Anionic metabolites in freshly isolated human blood NK cells (HILIC negative mode)

NK cells purified from human peripheral blood mononuclear cells were extracted in cold methanol without prior culture. Polar and acidic metabolites, including nucleotides, organic acids and free fatty acids, were measured by HILIC in negative ion mode.

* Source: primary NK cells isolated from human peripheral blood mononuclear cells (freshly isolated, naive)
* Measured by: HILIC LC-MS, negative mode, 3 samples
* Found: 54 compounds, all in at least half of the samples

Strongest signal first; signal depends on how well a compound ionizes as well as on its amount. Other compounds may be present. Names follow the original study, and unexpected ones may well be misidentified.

Palmitic acid; Taurine; Stearic acid; Glutathione; Glutamic acid; Aspartic acid; ADP; Phosphoethanolamine; Oleic acid; UDP-N-acetylglucosamine.
UMP; Glutathione disulfide; Uric acid; Myristic acid; UDP; GMP; Lactic acid; Malic acid; IMP; 2-Hydroxyglutaric acid.
Histidine; Citric acid or Isocitric acid; Tyrosine; GDP; Arachidic acid; Urocanic acid; Sorbitol; Glutamine; Fumaric acid; Tryptophan.
Glycerol 3-phosphate; Fructose; Glucose 6-phosphate; N-Acetylglutamic acid; Succinic acid; Glucose; 2-Oxoglutaric acid; Adenine; CDP; Cytidine.
N-Acetylglucosamine phosphate; cis-Aconitic acid; Pentose phosphate; Hypotaurine; Carbamoylaspartic acid; Fructose 6-phosphate; Phosphoenolpyruvic acid; Dihydroxyacetone phosphate; Guanosine; Pyruvic acid.
UDP-glucuronic acid; Phosphoserine; Cystine: detected in 2 of 3; Dihydroorotic acid: detected in 2 of 3.

Free palmitic acid gives the strongest signal, followed by taurine, stearic acid and glutathione. Free saturated fatty acids ionize very well in negative mode and are also common background from plasticware, so their high rank may overstate their cellular abundance.